# Homo sapiens SEC22A (Vesicle-trafficking protein SEC22a)

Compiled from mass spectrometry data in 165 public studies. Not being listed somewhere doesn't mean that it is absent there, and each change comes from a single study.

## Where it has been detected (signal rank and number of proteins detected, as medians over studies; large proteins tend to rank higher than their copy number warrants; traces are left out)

- coronary artery endothelial cells — rank 2200 of 4800 (1 study)
- skin tumor — rank 2700 of 6500 (1 study)
- Merkel cell carcinoma xenograft tumor (Homo sapiens with Mus musculus) — rank 3400 of 11000 (1 study)
- iPSC-derived macrophages — rank 3200 of 9100 (1 study)
- IMR-90 cells — rank 3100 of 7500 (1 study)
- bile duct — rank 2500 of 4600 (1 study)
- MIA PaCa-2 cells — rank 3200 of 7700 (2 studies, 3100 to 3300)
- liver — rank 2600 of 5100 (2 studies, 2500 to 2800)
- SCC-25 cells — rank 2100 of 3300 (1 study)
- Ishikawa cells — rank 3100 of 6800 (1 study)
- low-grade serous ovarian cancer cells — rank 2200 of 3400 (1 study)
- cholangiocytes — rank 3400 of 7500 (1 study)
- induced hepatocytes — rank 3000 of 5900 (1 study)
- sperm — rank 2900 of 5000 (3 studies, 2100 to 3100)
- HT-29 cells — rank 4100 of 9400 (2 studies, 3600 to 4500)
- hepatocytes — rank 3000 of 4800 (2 studies, 2500 to 3400)
- CD4+ T cells — rank 3700 of 7700 (2 studies, 3600 to 3900)
- HK-2 cells — rank 3000 of 4600 (2 studies, 2900 to 3100)
- A431 cells — rank 4000 of 7900 (3 studies, 2900 to 5000)
- valve interstitial cells — rank 3900 of 7600 (1 study)
- EA.hy926 cells — rank 4000 of 7900 (2 studies, 3500 to 4500)
- T47D cells — rank 3500 of 5900 (1 study)
- PANC-1 cells — rank 3900 of 7200 (2 studies, 3600 to 4200)
- kidney endothelial cells — rank 4200 of 8500 (1 study)
- articular chondrocytes — rank 3900 of 7200 (1 study)
- HAP1 cells — rank 4100 of 7800 (2 studies, 3300 to 4900)
- N/TERT-1 keratinocytes — rank 3900 of 6900 (1 study)
- Kasumi-1 cells — rank 3100 of 4500 (1 study)
- THP-1 cells — rank 3500 of 5500 (2 studies, 3200 to 3700)
- lung endothelial cells — rank 4300 of 8500 (1 study)
- Hs 578T cells — rank 3600 of 5800 (1 study)
- brain endothelial cells — rank 4400 of 8500 (1 study)
- iPSC-derived endothelial cells — rank 4000 of 6700 (1 study)
- JJN-3 cells — rank 4400 of 8400 (1 study)
- NCI-H1975 cells — rank 4300 of 7900 (1 study)
- PC-3 cells — rank 4300 of 7900 (2 studies, 4200 to 4400)
- Huh7 cells — rank 4800 of 9800 (3 studies, 3300 to 6700)
- umbilical vein endothelial cells — rank 3700 of 5900 (3 studies, 3700 to 3800)
- prostate cancer cells — rank 4800 of 9600 (1 study)
- blood outgrowth endothelial cells — rank 4500 of 8300 (1 study)
- aortic endothelial cells — rank 4600 of 8600 (1 study)
- MCF7 cells — rank 4400 of 7900 (6 studies, 3400 to 5400)
- HFFF2 cells — rank 4100 of 6700 (1 study)
- THP-1 macrophages — rank 4000 of 6300 (2 studies, 3200 to 4700)
- endothelial colony forming cells — rank 4600 of 8300 (1 study)
- BLM cells — rank 4400 of 7700 (1 study)
- MCF10A cells — rank 4300 of 7200 (3 studies, 4000 to 4800)
- SK-MEL-147 cells — rank 4500 of 8000 (1 study)
- HepG2 cells — rank 4600 of 8200 (5 studies, 4200 to 5900)
- HEK293T cells — rank 4500 of 7800 (7 studies, 2600 to 6000)
- HFFF2 cells (Homo sapiens with Human betaherpesvirus 5) — rank 4200 of 6800 (1 study)
- iPSC-derived astrocytes — rank 4200 of 6900 (2 studies, 3800 to 4600)
- liver endothelial cells — rank 4700 of 8400 (1 study)
- jejunal enterocytes — rank 4000 of 6200 (1 study)
- A549 cells — rank 4500 of 7700 (6 studies, 3500 to 5000)
- mesenchymal stem cells — rank 4100 of 6300 (1 study)
- BJ-5ta cells — rank 4100 of 6400 (1 study)
- cardiac endothelial cells — rank 4800 of 8400 (1 study)
- MEG-01 cells — rank 4500 of 7400 (1 study)
- SW1463 cells — rank 4900 of 8600 (1 study)
- colon goblet cells — rank 4300 of 6800 (1 study)
- neural progenitor cells — rank 4500 of 7500 (2 studies, 4100 to 5000)
- monocyte-derived macrophages — rank 4200 of 6300 (2 studies, 4000 to 4400)
- iPSC-derived cardiomyocytes — rank 5600 of 11000 (1 study)
- HUVEC — rank 4900 of 8500 (3 studies, 3400 to 5700)
- organotypic epidermis — rank 4400 of 6700 (1 study)
- LPS141 cells — rank 4400 of 6600 (1 study)
- T-REx-293 cells — rank 5100 of 8900 (1 study)
- fibroblasts (Homo sapiens with human cytomegalovirus) — rank 4400 of 6600 (1 study)
- Calu-3 cells — rank 4700 of 7400 (1 study)
- induced pluripotent stem cells — rank 5100 of 8700 (4 studies, 4300 to 5900)
- jejunal enteroids — rank 4500 of 6700 (1 study)
- THP-1 macrophages (Homo sapiens with Vaccinia virus) — rank 4600 of 7200 (1 study)
- PSN1 cells — rank 5200 of 8900 (1 study)
- HT-1080 cells — rank 5000 of 8200 (1 study)
- embryonic stem cells — rank 4900 of 8100 (2 studies, 4700 to 5200)
- iPSC-derived dopaminergic neurons — rank 5100 of 8800 (1 study)
- HFFF-TERT fibroblasts (Homo sapiens with Human betaherpesvirus 5) — rank 4600 of 7000 (2 studies, 3800 to 5400)
- U2OS cells — rank 5100 of 8700 (3 studies, 2900 to 5300)
- SW480 cells — rank 5100 of 8500 (3 studies, 4500 to 5600)
- Calu-3 cells (Homo sapiens with Severe acute respiratory syndrome coronavirus 2) — rank 4700 of 7400 (1 study)
- SK-MEL-2 cells — rank 5000 of 8000 (1 study)
- transplanted colon organoids — rank 4500 of 6700 (1 study)
- Jurkat cells — rank 5000 of 8300 (2 studies, 4800 to 5300)
- foreskin fibroblasts — rank 5200 of 9000 (1 study)
- A673 cells — rank 4400 of 6300 (1 study)
- Ramos cells — rank 4500 of 6600 (1 study)
- MM.1S cells — rank 4700 of 7000 (3 studies, 4400 to 5300)
- LP-1 cells — rank 5000 of 8100 (1 study)
- HEK293 cells — rank 5200 of 8800 (8 studies, middle half 4900 to 5600)
- prostate cancer organoids — rank 4800 of 7100 (1 study)
- OPM-2 cells — rank 5100 of 8100 (1 study)
- SK-MEL-28 cells — rank 5900 of 11000 (1 study)
- LNCaP cells — rank 5000 of 7600 (2 studies, 4100 to 6000)
- colon organoids — rank 5000 of 7400 (1 study)
- fibroblasts (Homo sapiens with Human betaherpesvirus 5) — rank 4800 of 6900 (1 study)
- placenta barrier model — rank 4900 of 7000 (1 study)
- HCT116 cells — rank 5100 of 7900 (2 studies, 4800 to 5500)
- MDA-MB-231 cells — rank 5600 of 9400 (3 studies, 5500 to 6200)
- NCI-H929 cells — rank 5400 of 8500 (1 study)
- DLD-1 cells — rank 5600 of 9300 (2 studies, 5200 to 6100)
- embryoid bodies — rank 5700 of 9500 (1 study)
- K562 cells — rank 5300 of 8100 (2 studies, 5100 to 5600)
- 1321N1 cells — rank 6200 of 11000 (1 study)
- neural stem cells — rank 5500 of 8400 (2 studies, 4600 to 6300)
- KYSE-270 cells — rank 5400 of 8300 (1 study)
- ovarian tumor — rank 5600 of 8900 (1 study)
- BE(2)-C cells — rank 5200 of 7400 (1 study)
- SH-SY5Y cells — rank 5500 of 8400 (1 study)
- SU.86.86 cells — rank 5400 of 7900 (1 study)
- lentoid bodies — rank 5900 of 8700 (1 study)
- colorectal tumor — rank 6400 of 10000 (1 study)
- LS180 cells — rank 7000 of 11000 (1 study)
- MDA-MB-468 cells — rank 7500 of 11000 (1 study)

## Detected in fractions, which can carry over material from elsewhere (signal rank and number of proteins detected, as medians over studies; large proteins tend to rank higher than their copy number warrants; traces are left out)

- A549 cells, early endosomes (Homo sapiens with Influenza A virus) — rank 1300 of 7400 (1 study)

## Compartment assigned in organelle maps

- Golgi apparatus, including endosome and lysosome (UniProt gives endoplasmic reticulum) — NCI-H322 cells
- golgi apparatus (UniProt gives endoplasmic reticulum) — HEK293 cells
- Golgi apparatus (UniProt gives endoplasmic reticulum) — iNeurons

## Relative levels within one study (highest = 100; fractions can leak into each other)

- thyroid cancer cells 100, upper aerodigestive tract cancer cell lines 71, bone cancer cell lines 64, prostate cancer cell lines 63, down to haematopoietic and lymphoid cancer cell lines 35
- HUVEC 100, iPSC-derived endothelial cells 74, induced pluripotent stem cells 23
- MCF7 cells 100, A431 cells 77, LPS141 cells 64, NCI-H1975 cells 64, down to K562 cells 26

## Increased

- surgically resected breast tissue from patients with triple-negative breast cancer; triple-negative breast tumor vs matched adjacent non-tumor tissue: 2.6x (n=9)
- human gingival fibroblasts cultured in vitro; HSV-1 infection 36 h vs 0 h: 1.7x (n=3)
- human gingival fibroblasts cultured in vitro; HSV-1 infection 72 h vs 0 h: 1.8x (n=3)
- patient-derived GNS166 glioma stem cells cultured as adherent neural stem cell cultures; 5 µM FRB44 vs untreated: 1.8x (n=4)
- patient-derived GNS166 glioma stem cells cultured as adherent neural stem cell cultures; 5 µM FRB56 vs untreated: 1.8x (n=4)
- induced hepatocytes differentiated from human iPSCs in culture vs human induced pluripotent stem cells; induced hepatocytes vs iPSCs, both control: 1.9x (n=5)
- human hiPSC-derived Ngn2-induced neurons vs human hiPSCs; Ngn2-induced neurons (18 days) vs hiPSCs: 4x (n=2)
- H9 human embryonic stem cells differentiating into induced neurons by NGN2 induction; day 2 vs day 0 of neuronal differentiation: 1.5x (n=2)
- H9 human embryonic stem cells differentiating into induced neurons by NGN2 induction; day 4 vs day 0 of neuronal differentiation: 1.7x (n=2)
- H9 human embryonic stem cells differentiating into induced neurons by NGN2 induction; day 6 vs day 0 of neuronal differentiation: 1.5x (n=2)
- H9 human embryonic stem cells differentiating into induced neurons by NGN2 induction; day 8 vs day 0 of neuronal differentiation: 1.5x (n=2); this study has 2 more such comparisons
- human iPSC-derived cells carrying doxycycline-inducible NGN2, cultured feeder-free; day 7 of neuronal induction vs undifferentiated iPSCs: 3.3x (n=3)
- human iPSC-derived cells carrying doxycycline-inducible NGN2, cultured feeder-free; day 14 of neuronal induction vs undifferentiated iPSCs: 2.5x (n=3)
- human iPSC-derived endothelial cells vs human induced pluripotent stem cells; iPSC-derived endothelial cells (day 21) vs undifferentiated iPSCs: 3.3x (n=3)
- human induced pluripotent stem cells differentiated into keratinocytes in culture; day 17 of differentiation vs day 0: 2.5x (n=5)
- human KOLF2.1J iPSCs differentiated into neurons in culture; day 3 of neuronal differentiation vs undifferentiated iPSCs: 2.7x (n=5)
- human KOLF2.1J iPSCs differentiated into neurons in culture; day 7 of neuronal differentiation vs undifferentiated iPSCs: 2.3x (n=5)
- human KOLF2.1J iPSCs differentiated into neurons in culture; day 10 of neuronal differentiation vs undifferentiated iPSCs: 2.3x (n=5)
- human KOLF2.1J iPSCs differentiated into neurons in culture; day 14 of neuronal differentiation vs undifferentiated iPSCs: 2.7x (n=5)
- human NGN3-inducible iPSC-derived neurons (NGN3m line) differentiated in culture; day 5 vs day 3 of doxycycline-induced NGN3 differentiation: 2.2x (n=3)
- human Ff-I01 iPSCs differentiated into hepatocyte-like cells in 2D culture; day 4 of differentiation vs day 0 iPSCs: 2.5x (n=2)
- human Ff-I01 iPSCs differentiated into hepatocyte-like cells in 2D culture; day 7 of differentiation vs day 0 iPSCs: 3x (n=3)
- human Ff-I01 iPSCs differentiated into hepatocyte-like cells in 2D culture; day 9 of differentiation vs day 0 iPSCs: 2.7x (n=3)
- human Ff-I01 iPSCs differentiated into hepatocyte-like cells in 2D culture; day 11 of differentiation vs day 0 iPSCs: 2.7x (n=3); this study has 3 more such comparisons
- lung tissue of non-small cell lung cancer patients; lung tumor vs normal tumor-adjacent tissue: 2.1x (n=25)
- human MCF7 breast cancer cells; long-term estrogen-deprived (LTED) vs parental, both serum-starved and unstimulated: 1.5x (n=3)
- human MCF7 breast cancer cells; tamoxifen-resistant (TAMR) vs parental, both serum-starved and unstimulated: 1.5x (n=3)
- human MCF7 breast cancer cells; long-term estrogen deprivation vs parental regular medium: 1.5x (n=3)
- human pancreatic ductal adenocarcinoma cells; JWJ-01-306 (5 days) vs DMSO: 1.5x (n=3)
- human PC3 cells; compound T (48 h) vs DMSO: 2.1x (n=3)
- human SEM B-cell acute lymphoblastic leukemia cells carrying an auxin-inducible degron on CTCF; CTCF degradation by IAA (48 h) vs untreated: 1.4x (n=3)
- human SH-SY5Y neuroblastoma cells; differentiated vs undifferentiated, wild type: 1.7x (n=3)
- human naive pluripotent stem cells differentiated in 2D culture toward trophectoderm; 2% DMSO vs N2B27 medium without DMSO: 2.1x

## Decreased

- human 22Rv1 prostate cancer cells vs human RWPE-1 benign prostate epithelial cells; 22Rv1 prostate cancer cells vs benign RWPE-1 cells, both in MEM: 1.6x (n=3)
- cultured human cells (FamC set); Torin vs DMSO: 1.3x (n=4)
- human induced pluripotent stem cells 201B7 vs human dermal fibroblasts HDF1388 in culture; iPSC 201B7 vs parental dermal fibroblasts: 2.1x (n=3)
- human K029A melanoma cells; chronic BRAF-inhibitor resistant vs parental, both DMSO-treated: 1.5x (n=3)
- human U251 glioblastoma cells under continuous temozolomide treatment; temozolomide for 6 days vs untreated: 4.4x (n=5)
- human U251 glioblastoma cells under continuous temozolomide treatment; temozolomide for 10 days vs untreated: 2.1x (n=5)

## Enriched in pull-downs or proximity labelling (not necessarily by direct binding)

- lysosome immunoprecipitations from human 293T cells expressing tagged TMEM192; TMEM192-3xHA vs TMEM192-2xFLAG IP, in TECPR2 mutant cells: 3.6x (n=4)
- anti-FLAG pull-downs from mitochondria of human HEK293T cells; TOMM22-FLAG pull-down vs empty vector pull-down: 2.7x (n=4)
- streptavidin pull-downs from human cells with doxycycline-induced NRAS Q61R expression after 14 days of senescence induction; 673A-MA probe pull-down vs DMSO no-probe control: quantified only in 673A-MA probe (n=4)
- biotin-azide Neutravidin pull-downs of photo-crosslinked probe-labelled proteins from human SJSA-1 cells; OB-b3 probe (1 µM) vs null probe (20 µM): quantified only in OB-b3 probe (n=4)
- biotin-azide Neutravidin pull-downs of photo-crosslinked probe-labelled proteins from human SJSA-1 cells; OP-1 probe (10 µM) vs null probe (20 µM): quantified only in OP-1 probe (n=4)
- streptavidin-type (NeutrAvidin) enrichment of probe-labelled proteins from human SJSA-1 cells; OB-b3 probe vs parent compound OB-b alone: quantified only in probe (n=4)

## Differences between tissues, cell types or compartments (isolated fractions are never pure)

- Homo sapiens A549 cells; late vs early endosomes, infected without amphotericin B: 5.4x lower (n=3)
- Homo sapiens CD4+ T cells; membrane/organelle fraction vs cytosol, resting cells: 3.7x higher (n=3)
- Homo sapiens; HUVECs vs iPSCs: 4.3x higher (n=3)